Day-3 trametinib plus nintedanib versus untreated: secretome of mouse 9091 pancreatic cancer cells [1-441 of 1324]

Concentrated culture supernatants of the mouse pancreatic cancer cell line 9091 were compared after 3 days of trametinib plus nintedanib against untreated cells. Trametinib is a MEK inhibitor that blocks signalling downstream of oncogenic KRAS. Nintedanib is a multi-kinase inhibitor of VEGF, FGF and PDGF receptors. The combination was reported to cause cell cycle arrest, cell death and an interferon response.

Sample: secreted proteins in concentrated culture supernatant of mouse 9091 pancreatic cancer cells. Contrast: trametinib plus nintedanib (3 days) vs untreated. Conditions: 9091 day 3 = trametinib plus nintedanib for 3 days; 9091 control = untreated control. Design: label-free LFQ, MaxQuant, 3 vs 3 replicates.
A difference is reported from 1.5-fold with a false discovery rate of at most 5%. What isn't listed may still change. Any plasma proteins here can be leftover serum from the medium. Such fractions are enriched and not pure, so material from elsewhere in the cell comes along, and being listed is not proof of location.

Of 2684 proteins tested, 620 were higher and 704 lower in “9091 day 3” than in “9091 control”.

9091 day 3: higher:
Col12a1: 210x, 3/3 agree, q=2e-05; Negr1: 190x, 3/3 agree, q=4e-06; Islr: 120x, 3/3 agree, q=5e-05; Serpinb1a: 43x, 3/3 agree, q=2e-05; Cfh: 41x, 3/3 agree, q=3e-05; Numa1: 40x, 3/3 agree, q=0.0001; Oplah: 35x, 3/3 agree, q=9e-05; Ccdc80: 33x, 3/3 agree, q=0.0001; Thsd7a: 28x, 3/3 agree, q=5e-07; Dcn: 27x, 3/3 agree, q=3e-05; Golgb1: 21x, 3/3 agree, q=1e-05; Ogn: 21x, 3/3 agree, q=1e-06; Mvk: 21x, 3/3 agree, q=0.0001; Flrt2: 20x, 3/3 agree, q=2e-05; Sord: 19x, 3/3 agree, q=4e-06; Robo2: 18x, 3/3 agree, q=0.0002; Angpt1: 18x, 3/3 agree, q=7e-05; Spon2: 16x, 3/3 agree, q=5e-05; Ssc5d: 16x, 3/3 agree, q=0.0001; Cbr1: 15x, 3/3 agree, q=6e-05; Unc5c: 15x, 3/3 agree, q=0.001; Prelp: 13x, 3/3 agree, q=0.0001.
Cpsf6: 13x, 3/3 agree, q=1e-05; Samhd1: 13x, 3/3 agree, q=5e-06; Ptgr2: 13x, 3/3 agree, q=6e-05; C1ra/C1rb: 13x, 3/3 agree, q=3e-06; Ckb: 12x, 3/3 agree, q=6e-07; Fubp1: 12x, 3/3 agree, q=1e-05; Aldoc: 12x, 3/3 agree, q=7e-05; Xpo7: 11x, 3/3 agree, q=1e-05; Galk2: 11x, 3/3 agree, q=0.001; Plxdc2: 11x, 3/3 agree, q=1e-06; Dkk3: 10x, 3/3 agree, q=0.0001; Gmds: 9.8x, 3/3 agree, q=0.0002; Gstm2: 9.8x, 3/3 agree, q=7e-07; Pdgfrb: 9.8x, 3/3 agree, q=0.0002; Srrt: 9.7x, 3/3 agree, q=1e-05; Cd248: 9.7x, 3/3 agree, q=1e-06; Pter: 9.5x, 3/3 agree, q=1e-05; Cthrc1: 9x, 3/3 agree, q=1e-05; Comp: 8.8x, 3/3 agree, q=6e-05; Tial1: 8.8x, 3/3 agree, q=5e-05; Mat2b: 8.4x, 3/3 agree, q=4e-06; Csad: 8.2x, 3/3 agree, q=2e-05.
Lmnb1: 8x, 3/3 agree, q=3e-05; Ephb3: 7.9x, 3/3 agree, q=4e-05; Robo1: 7.6x, 3/3 agree, q=0.0002; Nlgn4l: 7.4x, 3/3 agree, q=4e-05; Luc7l2: 7.4x, 3/3 agree, q=9e-06; Olfml3: 7x, 3/3 agree, q=0.0005; Bub3: 6.9x, 3/3 agree, q=0.0006; Fhl1: 6.8x, 3/3 agree, q=8e-07; Matn3: 6.8x, 3/3 agree, q=7e-05; Smpdl3a: 6.7x, 3/3 agree, q=0.002; Cdh1: 6.6x, 3/3 agree, q=0.0002; Asap1: 6.5x, 3/3 agree, q=0.002; Srrm2: 6.4x, 3/3 agree, q=0.0002; Omd: 6.3x, 3/3 agree, q=9e-06; Tspan8: 6.2x, 3/3 agree, q=0.001; Cul4b: 6x, 3/3 agree, q=0.003; Serpinb6b: 5.9x, 3/3 agree, q=8e-07; Susd5: 5.9x, 3/3 agree, q=2e-05; Macroh2a1: 5.9x, 3/3 agree, q=3e-05; Acss2: 5.8x, 3/3 agree, q=5e-05; Raly: 5.8x, 3/3 agree, q=0.001; Ak3: 5.7x, 3/3 agree, q=0.004.
H1-0: 5.6x, 3/3 agree, q=3e-05; Api5: 5.5x, 3/3 agree, q=2e-05; Uba2: 5.5x, 3/3 agree, q=8e-06; Mmp2: 5.4x, 3/3 agree, q=0.0002; Fmod: 5.4x, 3/3 agree, q=0.0003; Col3a1: 5.4x, 3/3 agree, q=6e-07; St3gal4: 5.4x, 3/3 agree, q=0.001; Ddah2: 5.3x, 3/3 agree, q=2e-06; Aldh1a1: 5.2x, 3/3 agree, q=1e-06; Smarcc2: 5x, 3/3 agree, q=3e-06; Sf1: 5x, 3/3 agree, q=0.0003; Cxcl12: 4.9x, 3/3 agree, q=0.01; Mvd: 4.9x, 3/3 agree, q=0.0005; Pcdhga5: 4.8x, 3/3 agree, q=6e-05; H4c1: 4.8x, 3/3 agree, q=4e-06; Cbx1: 4.8x, 3/3 agree, q=0.0001; Serpinb9: 4.8x, 3/3 agree, q=3e-06; Gstm1: 4.8x, 3/3 agree, q=7e-07; Glul: 4.7x, 3/3 agree, q=0.002; Ranbp2: 4.7x, 3/3 agree, q=2e-05; Eif4a2: 4.6x, 3/3 agree, q=6e-05; Gmps: 4.5x, 3/3 agree, q=0.006.
Pgghg: 4.5x, 3/3 agree, q=0.0003; Ak1: 4.5x, 3/3 agree, q=6e-06; H2az2/H2az1: 4.3x, 3/3 agree, q=6e-05; Cdc5l: 4.3x, 3/3 agree, q=0.0008; Crip1: 4.2x, 3/3 agree, q=2e-06; Crot: 4.2x, 3/3 agree, q=0.0003; Tgfb3: 4.2x, 3/3 agree, q=0.0009; Ewsr1: 4.2x, 3/3 agree, q=0.0002; Prpf8: 4.1x, 3/3 agree, q=0.03; Adss1: 4.1x, 3/3 agree, q=1e-05; Rbm39: 4x, 3/3 agree, q=0.004; Adk: 4x, 3/3 agree, q=2e-05; Lancl1: 4x, 3/3 agree, q=0.001; Plrg1: 3.9x, 3/3 agree, q=0.0003; Lama4: 3.9x, 3/3 agree, q=0.0003; Loxl3: 3.9x, 3/3 agree, q=0.002; Spr: 3.9x, 3/3 agree, q=0.0002; Fzd2/Fzd7: 3.9x, 3/3 agree, q=0.0001; Rps6ka3: 3.8x, 3/3 agree, q=0.0008; Mrc2: 3.8x, 3/3 agree, q=0.01; Tmem132a: 3.8x, 3/3 agree, q=0.0002; Pcdh7: 3.8x, 3/3 agree, q=1e-06.
Adamts1: 3.8x, 3/3 agree, q=5e-06; Ddx17: 3.7x, 3/3 agree, q=0.0005; Akr1c13: 3.7x, 3/3 agree, q=0.03; Idh1: 3.7x, 3/3 agree, q=5e-06; Aldh1a7: 3.7x, 3/3 agree, q=0.0001; Aldh3a1: 3.6x, 3/3 agree, q=0.007; Eri3: 3.6x, 3/3 agree, q=0.0006; Scp2: 3.6x, 3/3 agree, q=0.0009; Pycard: 3.6x, 3/3 agree, q=4e-05; Ash2l: 3.5x, 3/3 agree, q=8e-05; Pir: 3.4x, 3/3 agree, q=4e-05; Lmna: 3.4x, 3/3 agree, q=3e-06; Rcn3: 3.4x, 3/3 agree, q=0.0001; Itgbl1: 3.4x, 3/3 agree, q=0.0002; Hnrnpr: 3.4x, 3/3 agree, q=5e-05; Fbln5: 3.3x, 3/3 agree, q=0.0003; Pcnp: 3.3x, 3/3 agree, q=0.004; Akr1e2: 3.3x, 3/3 agree, q=0.0004; Q91V76 (Ester hydrolase C11orf54 homolog): 3.3x, 3/3 agree, q=8e-05; Nudt21: 3.3x, 3/3 agree, q=0.01; Rbbp9: 3.3x, 3/3 agree, q=1e-05; Aldh9a1: 3.3x, 3/3 agree, q=9e-05.
Col6a1: 3.3x, 3/3 agree, q=0.001; Coro7: 3.2x, 3/3 agree, q=0.01; Gsta4: 3.2x, 3/3 agree, q=0.0003; Pdgfrl: 3.1x, 3/3 agree, q=0.0004; Pld3: 3.1x, 3/3 agree, q=3e-05; Ctps2: 3.1x, 3/3 agree, q=4e-05; Uchl1: 3.1x, 3/3 agree, q=0.0002; Galk1: 3.1x, 3/3 agree, q=0.0007; Enpp5: 3.1x, 3/3 agree, q=0.004; Scly: 3.1x, 3/3 agree, q=0.0003; Pts: 3.1x, 3/3 agree, q=9e-05; Npepl1: 3x, 3/3 agree, q=4e-05; Tgfbr2: 3x, 3/3 agree, q=0.0002; Echdc1: 3x, 3/3 agree, q=0.001; Mt1: 3x, 3/3 agree, q=5e-05; Sae1: 3x, 3/3 agree, q=1e-05; Cryz: 3x, 3/3 agree, q=5e-05; Akr7a2: 3x, 3/3 agree, q=8e-05; S100a1: 2.9x, 3/3 agree, q=0.0006; Matr3: 2.9x, 3/3 agree, q=0.0009; Hdac1: 2.9x, 3/3 agree, q=0.001; Edil3: 2.9x, 3/3 agree, q=0.0004.
Rida: 2.9x, 3/3 agree, q=3e-05; Arl3: 2.9x, 3/3 agree, q=1e-05; Luc7l3: 2.9x, 3/3 agree, q=0.002; Abhd14b: 2.9x, 3/3 agree, q=3e-06; Sf3a2: 2.8x, 3/3 agree, q=0.001; Mat2a: 2.8x, 3/3 agree, q=6e-05; Cdk4: 2.8x, 3/3 agree, q=5e-05; Atp6v1h: 2.8x, 3/3 agree, q=0.002; Khdrbs1: 2.8x, 3/3 agree, q=9e-05; Gnpda2: 2.8x, 3/3 agree, q=7e-05; Tkt: 2.8x, 3/3 agree, q=8e-06; Adh5: 2.8x, 3/3 agree, q=1e-05; Puf60: 2.8x, 3/3 agree, q=0.003; Cirbp: 2.8x, 3/3 agree, q=0.002; Sephs1: 2.7x, 3/3 agree, q=4e-05; Vwa5a: 2.7x, 3/3 agree, q=8e-06; U2af1: 2.7x, 3/3 agree, q=0.0009; Zc3h18: 2.7x, 3/3 agree, q=0.003.

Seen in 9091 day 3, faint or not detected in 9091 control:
Akr1c14: 3/3 replicates; Phyhd1: 3/3 replicates; Slc44a2: 3/3 replicates; Znf638: 3/3 replicates; Pcdh17: 3/3 replicates; Adh7: 3/3 replicates; Lmnb2: 3/3 replicates; Zranb2: 3/3 replicates; Fbxo6: 3/3 replicates; Ptgds: 3/3 replicates; Pfkm: 3/3 replicates; Psmb8: 3/3 replicates; Hcfc1: 3/3 replicates; Snrnp40: 3/3 replicates; Atp6v1d: 3/3 replicates; Acaa1a/Acaa1b: 3/3 replicates; Gpd1l: 3/3 replicates; Pcdhb16: 3/3 replicates; Fabp3: 3/3 replicates; Tll1: 3/3 replicates; Nectin1: 3/3 replicates.
Itgb5: 3/3 replicates; Git1: 3/3 replicates; Lztfl1: 3/3 replicates; Nlgn2/Nlgn1: 3/3 replicates; Mfap5: 3/3 replicates; Tp53bp1: 3/3 replicates; Epm2aip1: 3/3 replicates; Tm4sf4: 3/3 replicates; Cdkn1b: 3/3 replicates; Tspan7: 3/3 replicates; Sod3: 3/3 replicates; Srsf11: 3/3 replicates; Ints3: 3/3 replicates; Pdcd4: 3/3 replicates; Tpk1: 3/3 replicates; Cxcl15: 3/3 replicates; Tbl1xr1: 3/3 replicates; Rbm17: 3/3 replicates.

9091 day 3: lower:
Nptxr: 840x, 2/2 agree, q=2e-05; Cst6: 89x, 3/3 agree, q=5e-05; Tnfrsf12a: 88x, 3/3 agree, q=7e-08; Flt1: 84x, 2/2 agree, q=4e-05; Sil1: 69x, 3/3 agree, q=0.0002; Stc2: 53x, 2/2 agree, q=1e-05; Mybbp1a: 50x, 2/2 agree, q=8e-06; Esm1: 48x, 3/3 agree, q=5e-08; Angptl2: 43x, 3/3 agree, q=4e-06; Timp1: 41x, 3/3 agree, q=4e-08; Nptx1: 38x, 3/3 agree, q=5e-07; Prune2: 32x, 3/3 agree, q=6e-06; Sema3b: 29x, 3/3 agree, q=9e-06; Sema5a: 27x, 3/3 agree, q=7e-05.
Gfra2: 26x, 2/2 agree, q=0.0003; P10404 (MLV-related proviral Env polyprotein): 25x, 3/3 agree, q=5e-07; Sdf2: 22x, 2/2 agree, q=6e-05; Sdc4: 20x, 3/3 agree, q=0.0001; Hbegf: 19x, 2/2 agree, q=1e-05; Vldlr: 19x, 3/3 agree, q=5e-05; Nrcam: 19x, 3/3 agree, q=4e-07; Sema3f: 18x, 3/3 agree, q=0.0003; Tfrc: 17x, 3/3 agree, q=1e-05; Pdgfa: 17x, 3/3 agree, q=4e-06; Galnt7: 17x, 3/3 agree, q=9e-05; Cxadr: 17x, 3/3 agree, q=4e-05; Tinagl1: 16x, 3/3 agree, q=7e-08; Il1rl1: 15x, 3/3 agree, q=0.0001.
Adam19: 14x, 3/3 agree, q=2e-05; Ace: 14x, 2/2 agree, q=0.0001; Gcnt2: 14x, 3/3 agree, q=0.0004; Adamtsl3: 14x, 3/3 agree, q=2e-05; Ehbp1: 13x, 3/3 agree, q=2e-05; Ccn2: 13x, 3/3 agree, q=2e-07; Ddr2: 13x, 3/3 agree, q=9e-05; Sema3e: 13x, 3/3 agree, q=0.0003; Crim1: 13x, 3/3 agree, q=1e-05; Lamc2: 12x, 2/2 agree, q=1e-05; Furin: 12x, 3/3 agree, q=0.003; H2-K1: 12x, 3/3 agree, q=8e-07; Spp1: 11x, 3/3 agree, q=1e-06; Golm1: 11x, 3/3 agree, q=1e-06.
Uxs1: 10x, 3/3 agree, q=4e-05; Chst1: 10x, 3/3 agree, q=6e-06; Cdk1: 10x, 2/2 agree, q=2e-05; Ltbp1: 9.5x, 3/3 agree, q=4e-07; Erfe: 9.5x, 3/3 agree, q=6e-06; B4galt6: 9.2x, 2/2 agree, q=0.0002; Tnfrsf22: 9.2x, 3/3 agree, q=3e-06; Ngf: 9x, 2/2 agree, q=0.0001; Sema4b: 8.9x, 3/3 agree, q=4e-07; Atp5f1b: 8.8x, 3/3 agree, q=0.01; Cad: 8.8x, 3/3 agree, q=4e-06; Os9: 8.6x, 2/2 agree, q=0.001; Abcf2: 8.3x, 3/3 agree, q=9e-06; Igfbp3: 8.2x, 3/3 agree, q=8e-07.
Tnfrsf1b: 8.2x, 3/3 agree, q=1e-05; Ctsl: 8.1x, 3/3 agree, q=5e-07; Gpnmb: 7.8x, 3/3 agree, q=2e-05; Qpct: 7.7x, 3/3 agree, q=2e-06; Rtn3: 7.6x, 3/3 agree, q=6e-06; Arl6ip1: 7.6x, 3/3 agree, q=1e-05; Scpep1: 7.5x, 3/3 agree, q=5e-07; Axl: 7.5x, 3/3 agree, q=4e-07; Dkk2: 7.3x, 3/3 agree, q=3e-06; Erp44: 7.2x, 3/3 agree, q=7e-07; Epha2: 7.2x, 3/3 agree, q=1e-06; Bdnf: 7.2x, 3/3 agree, q=2e-05; Reep5: 7.1x, 3/3 agree, q=2e-05; Plod3: 7.1x, 3/3 agree, q=1e-06.
Calu: 7.1x, 3/3 agree, q=5e-07; Qsox2: 7x, 3/3 agree, q=6e-06; Tnfsf9: 6.8x, 3/3 agree, q=4e-05; Timp3: 6.7x, 3/3 agree, q=0.0009; Fkbp5: 6.7x, 3/3 agree, q=6e-06; Rnaset2b/Rnaset2a: 6.5x, 3/3 agree, q=7e-07; Galnt1: 6.4x, 3/3 agree, q=1e-05; Krt8: 6.3x, 3/3 agree, q=8e-07; Tnfrsf1a: 6.2x, 3/3 agree, q=9e-06; Dnajb11: 6.1x, 3/3 agree, q=2e-06; Nes: 6x, 3/3 agree, q=5e-07; Rtn4: 6x, 3/3 agree, q=6e-07; Creg1: 6x, 3/3 agree, q=2e-06; Csf1: 6x, 3/3 agree, q=4e-07.
Slc39a6: 5.9x, 3/3 agree, q=1e-05; Ppt2: 5.9x, 3/3 agree, q=1e-05; Fut11: 5.9x, 2/2 agree, q=0.0005; Ctbs: 5.8x, 3/3 agree, q=1e-06; Naaa: 5.8x, 3/3 agree, q=6e-07; Thsd4: 5.8x, 3/3 agree, q=0.0003; Entpd6: 5.8x, 2/2 agree, q=0.0002; Plaur: 5.7x, 3/3 agree, q=1e-05; L3hypdh: 5.7x, 3/3 agree, q=5e-05; Sema3a: 5.4x, 3/3 agree, q=5e-05; Inhba: 5.3x, 3/3 agree, q=2e-05; Galns: 5.2x, 3/3 agree, q=7e-07; Igfbp4: 5.2x, 3/3 agree, q=3e-06; Kiaa0319l: 5.2x, 3/3 agree, q=0.0003.
Krt18: 5.2x, 3/3 agree, q=7e-07; Slc39a10: 5.1x, 3/3 agree, q=1e-05; Tmx1: 5.1x, 2/2 agree, q=0.0003; Ccn1: 5.1x, 3/3 agree, q=0.002; Fuom: 5.1x, 2/2 agree, q=9e-05; H2-Q4: 5x, 3/3 agree, q=3e-06; Pla2g7: 5x, 3/3 agree, q=5e-06; Ctsc: 4.9x, 3/3 agree, q=3e-06; Vil1: 4.9x, 3/3 agree, q=5e-05; Sema7a: 4.9x, 3/3 agree, q=0.0003; Ppib: 4.9x, 3/3 agree, q=2e-06; Adam9: 4.9x, 3/3 agree, q=6e-06; H2-D1: 4.8x, 3/3 agree, q=6e-07; Thbs2: 4.8x, 3/3 agree, q=1e-06.
Ctsz: 4.8x, 3/3 agree, q=7e-07; Krt19: 4.8x, 3/3 agree, q=3e-06; Dsg2: 4.8x, 3/3 agree, q=0.03; Ldlr: 4.7x, 3/3 agree, q=6e-06; Slc3a2: 4.7x, 3/3 agree, q=0.0002; Hspa13: 4.7x, 3/3 agree, q=7e-07; B3glct: 4.7x, 3/3 agree, q=0.0005; Aplp2: 4.7x, 3/3 agree, q=4e-06; Nop56: 4.7x, 3/3 agree, q=0.002; Gask1b: 4.6x, 3/3 agree, q=9e-05; Mia3: 4.6x, 3/3 agree, q=9e-05; Cachd1: 4.6x, 3/3 agree, q=0.0001; Mydgf: 4.5x, 3/3 agree, q=4e-06; Sema3c: 4.5x, 3/3 agree, q=0.0007.
B4galt5: 4.5x, 3/3 agree, q=2e-05; App: 4.5x, 3/3 agree, q=5e-07; Fst: 4.5x, 3/3 agree, q=1e-05; Ctsb: 4.5x, 3/3 agree, q=5e-07; Fkbp10: 4.5x, 3/3 agree, q=3e-05; Minpp1: 4.4x, 3/3 agree, q=2e-06; Cgref1: 4.4x, 3/3 agree, q=0.0001; Atp6ap1: 4.4x, 3/3 agree, q=2e-06; Atp6ap2: 4.4x, 3/3 agree, q=6e-06; Il1rap: 4.4x, 3/3 agree, q=2e-05; Hyou1: 4.3x, 3/3 agree, q=2e-06; Plod1: 4.3x, 3/3 agree, q=1e-06; Cd44: 4.3x, 3/3 agree, q=2e-06; Col6a3: 4.3x, 3/3 agree, q=1e-05.
Galnt4: 4.3x, 3/3 agree, q=0.0002; Kitlg: 4.2x, 3/3 agree, q=6e-05; Tor1a: 4.2x, 3/3 agree, q=0.0007; Eps8: 4.2x, 3/3 agree, q=1e-05; Rnf213: 4.1x, 3/3 agree, q=0.0007; Cln5: 4.1x, 3/3 agree, q=3e-06; Tnfrsf23: 4x, 3/3 agree, q=0.0002; Ptma: 4x, 3/3 agree, q=6e-05; Nop58: 4x, 3/3 agree, q=0.01; Lgals3bp: 3.9x, 3/3 agree, q=1e-06; Asah1: 3.9x, 3/3 agree, q=1e-06; Ly96: 3.9x, 3/3 agree, q=0.0003; Ifnar2: 3.9x, 3/3 agree, q=3e-06; Atp5f1a: 3.9x, 3/3 agree, q=0.001.
Ccn3: 3.8x, 3/3 agree, q=5e-05; Col4a2: 3.8x, 2/2 agree, q=0.008; Snx4: 3.8x, 2/2 agree, q=0.0003; Fam3c: 3.8x, 3/3 agree, q=4e-06; Sdf4: 3.8x, 3/3 agree, q=2e-06; Atl3: 3.8x, 3/3 agree, q=0.0003; Hexb: 3.8x, 3/3 agree, q=8e-07; Oaf: 3.7x, 3/3 agree, q=8e-06; Lama5: 3.7x, 3/3 agree, q=2e-05; Prpf4: 3.7x, 3/3 agree, q=0.003; Lman2: 3.6x, 3/3 agree, q=2e-06; Glce: 3.6x, 2/2 agree, q=0.003; Megf10: 3.5x, 3/3 agree, q=6e-05; Adam15: 3.5x, 3/3 agree, q=0.003.
Hspg2: 3.5x, 3/3 agree, q=1e-05; Tgoln1/Tgoln2: 3.5x, 3/3 agree, q=0.0002; Pofut2: 3.5x, 3/3 agree, q=0.0001; Havcr2: 3.5x, 2/2 agree, q=0.0002; Plau: 3.5x, 3/3 agree, q=0.0005.

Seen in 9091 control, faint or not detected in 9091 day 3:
Areg: 3/3 replicates; Pcolce2: 3/3 replicates; Tsku: 3/3 replicates; Lrp8: 3/3 replicates; Klk10: 3/3 replicates; Serpine1: 3/3 replicates; Kpna2: 3/3 replicates; Angptl4: 3/3 replicates; Tnfrsf9: 3/3 replicates; Ecm1: 3/3 replicates; Slc1a5: 3/3 replicates; St3gal1: 3/3 replicates; Gfra1: 3/3 replicates; Il34: 3/3 replicates; Gxylt1: 3/3 replicates; H2-T23: 3/3 replicates; Efcab14: 3/3 replicates.
Il2rg: 3/3 replicates; Heg1: 3/3 replicates; Chchd3: 3/3 replicates; Ccn4: 3/3 replicates; Top2a: 3/3 replicates; Nomo1: 3/3 replicates; Itgb8: 3/3 replicates; Gprc5a: 3/3 replicates; Kif23: 3/3 replicates; Cxcl10: 3/3 replicates; 1500011B03Rik: 3/3 replicates; Srpra: 3/3 replicates; Col7a1: 3/3 replicates; Tor2a: 3/3 replicates; Ccbe1: 3/3 replicates; Sult1c2: 3/3 replicates; Mettl3: 3/3 replicates.
Lnpk: 3/3 replicates; Txndc16: 3/3 replicates; Fam177a1: 3/3 replicates; Serpina3k: 3/3 replicates; Itpr3: 3/3 replicates; Map4k4: 3/3 replicates; Ptgs1: 3/3 replicates; Ncapd2: 3/3 replicates; Mthfd2: 3/3 replicates; Klk8: 3/3 replicates; Mtmr2: 3/3 replicates; Sema4d: 3/3 replicates; Ptprf: 3/3 replicates; Tmem237: 3/3 replicates; Gemin5: 3/3 replicates; Pip4k2a: 3/3 replicates; P4ha2: 3/3 replicates.
Dtnb: 3/3 replicates; Snap23/Snap25: 3/3 replicates; Nubp1: 3/3 replicates; Tmx3: 3/3 replicates; Ifrd1: 3/3 replicates; Pbk: 3/3 replicates.

Classic RAS–ERK outputs fall: the EGFR ligands amphiregulin and HB-EGF, plasminogen activator inhibitor 1, ESM1 and stanniocalcin-2 all decrease or are not detected with treatment. Small leucine-rich proteoglycans (decorin, mimecan, prolargin) and collagen XII rise strongly. Nuclear proteins, histones in particular, tend to increase, which probably reflects release from dying cells.